Bacteroides thetaiotaomicron BT_0924 – S-layer domain containing protein

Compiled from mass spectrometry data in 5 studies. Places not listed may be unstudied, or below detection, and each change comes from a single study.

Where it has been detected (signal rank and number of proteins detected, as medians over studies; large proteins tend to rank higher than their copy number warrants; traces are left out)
• cultured cells (Bacteroides thetaiotaomicron with Agathobacter rectalis): no. 270 of 2000 (1 study)
• cultured cells: no. 310 of 1900 (4 studies, 180 to 470)

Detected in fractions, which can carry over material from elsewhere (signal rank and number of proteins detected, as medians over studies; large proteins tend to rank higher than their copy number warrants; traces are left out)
• cultured cells, membranes: no. 130 of 3200 (1 study)

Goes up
• whole cells of Bacteroides thetaiotaomicron VPI-5482; ppGpp0 in rokA deletion vs rokA deletion alone: 1.6-fold (n=5)